== Bordetella pertussis dnaK, Chaperone protein DnaK [Q7VVY2] ==

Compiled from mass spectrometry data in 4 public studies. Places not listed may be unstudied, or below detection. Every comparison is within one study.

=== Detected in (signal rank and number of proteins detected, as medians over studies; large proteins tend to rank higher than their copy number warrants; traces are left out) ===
cultured cells	#12 of 1500 (4 studies, 6 to 130)

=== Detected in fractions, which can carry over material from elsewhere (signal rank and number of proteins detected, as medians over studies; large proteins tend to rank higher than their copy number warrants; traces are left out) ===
cultured cells, culture medium	#23 of 710 (1 study)

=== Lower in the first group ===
hfq deletion vs wild type, both in iron-replete medium — Bordetella pertussis Tohama I cultured in Steiner-Scholte medium — 1.7x (n=4)
hfq deletion vs wild type, both in iron-depleted medium — Bordetella pertussis Tohama I cultured in Steiner-Scholte medium — 1.7x (n=4)